Homo sapiens DPH6 Diphthine--ammonia ligase

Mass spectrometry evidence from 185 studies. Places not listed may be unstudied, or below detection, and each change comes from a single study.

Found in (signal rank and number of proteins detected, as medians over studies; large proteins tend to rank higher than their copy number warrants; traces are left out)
  OVCAR-8 cells [no. 840 of 6000 (1 study)]
  soleus muscle [no. 1400 of 5800 (1 study)]
  imBMEP-A cells [no. 1500 of 3500 (1 study)]
  IMR-90 cells [no. 2400 of 7500 (1 study)]
  AML cells [no. 2400 of 6200 (2 studies, 2300 to 2500)]
  MEL202 R625G-DEG cells [no. 3000 of 7900 (1 study)]
  parietal cortex [no. 2100 of 3700 (1 study)]
  iPSC-derived dopaminergic neurons [no. 3400 of 8800 (1 study)]
  T47D cells [no. 2800 of 5900 (3 studies, 1800 to 2800)]
  LS1034 cells [no. 3200 of 7900 (1 study)]
  T2 cells [no. 2500 of 4700 (1 study)]
  GP2d cells [no. 3000 of 6700 (1 study)]
  ChiPS4 cells [no. 2300 of 3900 (1 study)]
  MelJuSo cells [no. 3000 of 6700 (1 study)]
  embryonic stem cells [no. 3400 of 8100 (4 studies, 2500 to 4600)]
  iPSC-derived neuronal cells [no. 3400 of 7600 (1 study)]
  A549-hACE2 cells (Homo sapiens with Severe acute respiratory syndrome coronavirus 2) [no. 3200 of 6700 (1 study)]
  trophectoderm-like cells [no. 3700 of 8600 (1 study)]
  2-cell embryo [no. 3100 of 6100 (1 study)]
  HFFF-TERT fibroblasts (Homo sapiens with Vaccinia virus) [no. 3000 of 5800 (1 study)]
  A549-hACE2 cells [no. 3200 of 6700 (1 study)]
  HFFF-TERT fibroblasts [no. 3000 of 5700 (1 study)]
  A549 cells (Homo sapiens with Simian adenovirus Y25 with Severe acute respiratory syndrome coronavirus 2) [no. 3200 of 6400 (1 study)]
  THP-1 macrophages [no. 3400 of 7100 (1 study)]
  iPSC-derived midbrain progenitor cells [no. 3300 of 6700 (1 study)]
  JJN-3 cells [no. 3800 of 8400 (1 study)]
  MOLT-4 cells [no. 3100 of 5600 (2 studies, 2800 to 3300)]
  A375 cells [no. 3800 of 8000 (5 studies, 3100 to 4700)]
  temporal lobe [no. 2600 of 3800 (1 study)]
  stem cell-derived cerebral organoids [no. 3200 of 5600 (1 study)]
  HCC1937 cells [no. 2800 of 4100 (1 study)]
  KM12C cells [no. 3600 of 6800 (1 study)]
  SCaBER cells [no. 3200 of 5400 (1 study)]
  THP-1 macrophages (Homo sapiens with Vaccinia virus) [no. 3800 of 7200 (1 study)]
  KM12SM cells [no. 3600 of 6700 (1 study)]
  A673 cells [no. 3500 of 6300 (1 study)]
  prostate cancer cells [no. 4400 of 9600 (1 study)]
  HEK293T cells [no. 3800 of 7300 (9 studies, middle half 3500 to 4700)]
  lymphoma cell lines [no. 4300 of 9100 (1 study)]
  embryoid bodies [no. 3900 of 7200 (1 study)]
  Merkel cell carcinoma xenograft tumor (Homo sapiens with Mus musculus) [no. 4700 of 11000 (1 study)]
  LNCaP cells [no. 3700 of 6400 (4 studies, 3100 to 4300)]
  iPSC-derived cardiac cells [no. 3800 of 6800 (1 study)]
  A549 cells [no. 4000 of 7200 (9 studies, middle half 3500 to 4500)]
  WM239A cells [no. 4000 of 7200 (1 study)]
  induced pluripotent stem cells [no. 4200 of 7800 (11 studies, middle half 3400 to 4800)]
  GAMG cells [no. 4000 of 7000 (2 studies, 3900 to 4100)]
  K562 cells [no. 4100 of 7200 (10 studies, middle half 3500 to 4900)]
  Caco-2 cells (Homo sapiens with Severe acute respiratory syndrome coronavirus 2) [no. 3500 of 5200 (3 studies, 3000 to 4700)]
  HMC3 cells [no. 4300 of 8200 (1 study)]
  Caco-2 cells [no. 4000 of 7100 (2 studies, 3400 to 4700)]
  cultured breast cell line [no. 4000 of 6900 (1 study)]
  HT-29 cells [no. 4600 of 9100 (3 studies, 4500 to 5600)]
  SUM159PT cells [no. 3600 of 5500 (1 study)]
  UM-UC-3 cells [no. 3500 of 5200 (1 study)]
  SW620 cells [no. 4200 of 7300 (2 studies, 3600 to 4800)]
  SNU-C5 cells (Homo sapiens with Escherichia coli) [no. 4700 of 9100 (1 study)]
  U2OS cells [no. 4300 of 7500 (6 studies, 3500 to 6400)]
  NT2-D1 cells [no. 3500 of 5000 (1 study)]
  mesenchymal stem cells [no. 3900 of 6300 (1 study)]
  HAP1 cells [no. 4200 of 7200 (7 studies, 3200 to 5700)]
  H460 cells [no. 4000 of 6500 (1 study)]
  HaCaT cells (Homo sapiens with Human alphaherpesvirus 1) [no. 3800 of 5800 (1 study)]
  HCT116 cells [no. 4400 of 7800 (7 studies, 3000 to 6200)]
  SNU-C5 cells [no. 4400 of 8000 (1 study)]
  AsPC-1 cells [no. 4100 of 6700 (1 study)]
  foreskin fibroblasts [no. 4300 of 7200 (1 study)]
  iPSC-derived neurons [no. 4100 of 6300 (2 studies, 3100 to 5100)]
  MM.1S cells [no. 4700 of 8300 (1 study)]
  T24 cells [no. 3900 of 5700 (1 study)]
  OPM-2 cells [no. 4600 of 8100 (1 study)]
  LPS141 cells [no. 4200 of 6600 (1 study)]
  HT-1080 cells [no. 4800 of 8500 (2 studies, 4100 to 5500)]
  Panc-1 cells [no. 4400 of 7200 (4 studies, 2100 to 5100)]
  MCF7 and T47D cells [no. 4500 of 7400 (1 study)]
  DU145 cells [no. 4100 of 6000 (1 study)]
  blastocyst [no. 4000 of 5800 (1 study)]
  peripheral blood mononuclear cells [no. 4200 of 6300 (1 study)]
  BE(2)-C cells [no. 4500 of 7400 (1 study)]
  SH-SY5Y cells [no. 5000 of 9000 (6 studies, 4000 to 6700)]
  Flp-In 293 cells [no. 4600 of 7700 (1 study)]
  SW1463 cells [no. 4900 of 8600 (1 study)]
  HUVEC [no. 4300 of 6500 (1 study)]
  myocardium [no. 4200 of 6000 (1 study)]
  PC-3 cells [no. 4700 of 7700 (2 studies, 4200 to 5300)]
  MCF7 cells [no. 4400 of 6600 (5 studies, 3300 to 5200)]
  TT cells [no. 4900 of 8100 (1 study)]
  NCI-H1568 cells [no. 4600 of 7200 (1 study)]
  placenta barrier model [no. 4700 of 7200 (1 study)]
  MEG-01 cells [no. 4800 of 7400 (1 study)]
  MAST109 cells [no. 5200 of 8700 (1 study)]
  NCI-H2030 cells [no. 5000 of 7900 (1 study)]
  hESC-derived organoids [no. 4700 of 7200 (1 study)]
  HFFF-TERT fibroblasts (Homo sapiens with Human betaherpesvirus 5) [no. 4900 of 7800 (1 study)]
  LP-1 cells [no. 5100 of 8100 (1 study)]
  NCI-H929 cells [no. 5200 of 8500 (1 study)]
  BT-549 cells [no. 4800 of 7000 (1 study)]
  1321N1 cells [no. 6000 of 11000 (1 study)]
  BLM cells [no. 5100 of 7700 (1 study)]
  giant cell tumor of bone cells [no. 4900 of 7000 (1 study)]
  HaCaT cells [no. 5300 of 8400 (3 studies, 3700 to 5800)]
  Jurkat cells [no. 5200 of 7900 (4 studies, 3500 to 6000)]
  NALM-6 cells [no. 5300 of 8100 (1 study)]
  HFFF-TERT fibroblasts (Homo sapiens with human cytomegalovirus) [no. 5000 of 7300 (1 study)]
  HEK293 cells [no. 5500 of 8600 (6 studies, 2100 to 7300)]
  HEK293 Flp-In cells [no. 5400 of 8400 (1 study)]
  A549 cells (Homo sapiens with Influenza A virus) [no. 5500 of 8600 (3 studies, 3800 to 6200)]
  SW480 cells [no. 5300 of 7900 (3 studies, 3600 to 5900)]
  microglia [no. 5100 of 7200 (1 study)]
  DLD-1 cells [no. 5800 of 9300 (2 studies, 5700 to 5900)]
  melanoma cells [no. 5200 of 7400 (1 study)]
  HMy2.C1R cells [no. 5400 of 7700 (1 study)]
  MDA-MB-231 cells [no. 6000 of 9400 (3 studies, 4900 to 6200)]
  SK-MEL-147 cells [no. 5500 of 8000 (1 study)]
  Huh7 cells [no. 6100 of 9500 (2 studies, 5500 to 6700)]
  Mast97 cells [no. 5900 of 8700 (1 study)]
  MDA-MB-468 cells [no. 6900 of 11000 (1 study)]
  colorectal tumor [no. 6900 of 10000 (1 study)]
  iPSC-derived cardiomyocytes [no. 7300 of 11000 (1 study)]
  SK-MEL-28 cells [no. 7300 of 11000 (1 study)]

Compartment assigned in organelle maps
  cytosol, including cytoskeleton [HCC827 cells, MCF7 cells, U251 cells]
  cytosol [HEK293 cells, SGBS preadipocytes]

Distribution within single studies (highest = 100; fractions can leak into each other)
  thyroid cancer cells 100, prostate cancer cell lines 96, haematopoietic and lymphoid cancer cell lines 78, pleura cancer cell lines 76, down to biliary tract cancer cell lines 32
  T47D cells 100, SUM149PT cells 54, CAL-51 cells 49, MCF7 cells 45, down to HCC1419 cells 34
  ALL-PO cells 100, MOLT-4 cells 93, COG-LL-356h cells 90, SUP-B15 cells 87, down to TALL-104 cells 28
  HuH-1 cells 100, HLF cells 97, HLE cells 85, PLC/PRF/5 cells 62, down to SNU-182 cells 9
  HuH-1 cells 100, HLF cells 96, HLE cells 85, PLC/PRF/5 cells 61, down to SNU-182 cells 9

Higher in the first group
  human clear cell renal cell carcinoma (ccRCC) cell line cells | STBD1 siRNA knockdown vs control siRNA | 2.2x (n=3)
  crude chromatin fraction of human HEK293 cells | heat shock vs control | 3.2x (n=3)
  human induced pluripotent stem cells 201B7 vs human dermal fibroblasts HDF1388 in culture | iPSC 201B7 vs parental dermal fibroblasts | 4.3x (n=3)
  human LNCaP prostate cancer cells vs human RWPE-1 benign prostate epithelial cells | LNCaP prostate cancer cells vs benign RWPE-1 cells, both in MEM | 2x (n=3)
  human SW620 colorectal adenocarcinoma cells vs human SW480 colorectal adenocarcinoma cells | SW620 vs SW480 cells | 1.4x (n=3)
  human U-2 OS osteosarcoma cells | 32 °C vs 37 °C in non-silencing control cells | 2.3x (n=4)
  human U-2 OS osteosarcoma cells | 32 °C vs 37 °C in CPSF6 knockdown cells | 2.4x (n=4)

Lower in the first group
  BRAF-inhibitor-resistant human A375R melanoma cells selected with PLX4032 vs human A375 melanoma cells | BRAF-inhibitor-resistant A375R vs parental A375, both DMSO-treated | quantified only in A375 DMSO (n=4)
  human A673 Ewing sarcoma cells | 3D culture vs 2D adherent culture, control shGFP cells | 1.4x (n=3)
  human ASC/TERT1 adipose-derived mesenchymal stem cells carrying an empty vector | osteogenic induction for 14 days vs growth medium (day 0), mock control cells | 1.5x (n=3)
  CT5-3hTERT cancer-associated fibroblast spheroids | everolimus vs DMSO | 2x (n=3)
  embryoid bodies differentiated from human hi12 iPSCs vs human hi12 induced pluripotent stem cells | embryoid bodies vs iPSCs | 1.5x (n=3)
  human HEK293 wild-type cells | hypoxia (1% O2, 1 week) vs normoxia (21% O2) | quantified only in Normoxia (n=3)
  human Huh7 hepatoma cells | SARS-CoV infection (24 h) vs mock | 1.4x (n=3)
  proliferative early-passage human IMR90 lung fibroblasts | DMAG-17 (3 days) vs untreated | 1.5x (n=3)
  proliferative early-passage human IMR90 lung fibroblasts | serum starvation (0.01% FBS, 1 day) vs complete medium | 1.9x (n=3)
  induced hepatocytes differentiated from human iPSCs in culture vs human induced pluripotent stem cells | induced hepatocytes vs iPSCs, both control | quantified only in iPSC control (n=5)
  human hiPSC-derived Ngn2-induced neurons vs human hiPSCs | Ngn2-induced neurons (18 days) vs hiPSCs | 27x (n=2)
  human iPSC-derived NGN2-induced glutamatergic neurons | differentiation time point 10 vs time point 1 | 3x (n=2)
  H9 human embryonic stem cells differentiating into induced neurons by NGN2 induction | day 8 vs day 0 of neuronal differentiation | 1.7x (n=2)
  H9 human embryonic stem cells differentiating into induced neurons by NGN2 induction | day 10 vs day 0 of neuronal differentiation | 1.7x (n=2)
  H9 human embryonic stem cells differentiating into induced neurons by NGN2 induction | day 12 vs day 0 of neuronal differentiation | 2.2x (n=2)
  human induced pluripotent stem cells differentiated into keratinocytes in culture | day 17 of differentiation vs day 0 | 2x (n=5)
  human Ff-I01 iPSCs differentiated into hepatocyte-like cells in 2D culture | day 4 of differentiation vs day 0 iPSCs | 1.8x (n=2)
  human Ff-I01 iPSCs differentiated into hepatocyte-like cells in 2D culture | day 7 of differentiation vs day 0 iPSCs | 4x (n=3)
  human Ff-I01 iPSCs differentiated into hepatocyte-like cells in 2D culture | day 9 of differentiation vs day 0 iPSCs | 2.5x (n=3)
  human Ff-I01 iPSCs differentiated into hepatocyte-like cells in 2D culture | day 11 of differentiation vs day 0 iPSCs | 2.7x (n=3)
  human Ff-I01 iPSCs differentiated into hepatocyte-like cells in 2D culture | day 13 of differentiation vs day 0 iPSCs | 2.2x (n=3)
  human K562 chronic myeloid leukemia cells and their imatinib-resistant derivative ImR | imatinib-resistant ImR vs parental K562, both drug-free | 1.8x (n=4)
  immortalized human KM155C25 skeletal muscle satellite cells | differentiation day 1 (24 h) vs proliferating myoblasts (day -1) | 1.3x (n=3)
  immortalized human KM155C25 skeletal muscle satellite cells | differentiation day 3 (72 h) vs proliferating myoblasts (day -1) | 1.3x (n=3)
  immortalized human KM155C25 skeletal muscle satellite cells | differentiation day 4 (96 h) vs proliferating myoblasts (day -1) | 1.4x (n=3)
  human LNCaP cells grown in charcoal-stripped serum medium | 10 nM R1881 vs ethanol vehicle | 1.5x (n=3)
  pancreatic cells differentiated in vitro from human embryonic stem cell line HUES8 | day 59 duct-like organoids vs day 13 pancreatic progenitors | 1.4x (n=3)
  human PaTu-8902 pancreatic cancer cells | 5 uM brequinar (24 h) vs DMSO | 1.5x (n=3)
  human PaTu-8902 pancreatic cancer cells | 500 nM brequinar (7 days) vs DMSO | 1.9x (n=3)
  human PaTu-8902 pancreatic cancer cells | 5 uM brequinar (7 days) vs DMSO | 2.2x (n=3)
  human PaTu-8988T pancreatic cancer cells | 5 uM brequinar (24 h) vs DMSO | 1.4x (n=3)
  human SH-SY5Y neuroblastoma cells | differentiated vs undifferentiated, wild type | 3.2x (n=3)
  human U-2 OS osteosarcoma cells | 39 °C vs 37 °C in non-silencing control cells | quantified only in control 37 °C (n=4)
  tissue-engineered human veins | reconditioning with whole blood vs decellularized | 1.5x (n=15)

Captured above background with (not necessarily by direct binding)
  probe-labelled protein enrichments from human HEK293T cells | N3pSof probe (100 µM) vs DMSO | 2.1x (n=4)

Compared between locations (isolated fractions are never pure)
  Homo sapiens CD4+ T cells | nucleus vs cytosol, resting cells | 7x lower (n=3)
  Homo sapiens CD4+ T cells | membrane/organelle fraction vs cytosol, resting cells | 4.1x lower (n=3)
  Homo sapiens | fibroblasts vs iPSCs | 1.6x lower (n=3)
  Homo sapiens | HLE cells vs PH5CH hepatocytes | 4.3x higher (n=3)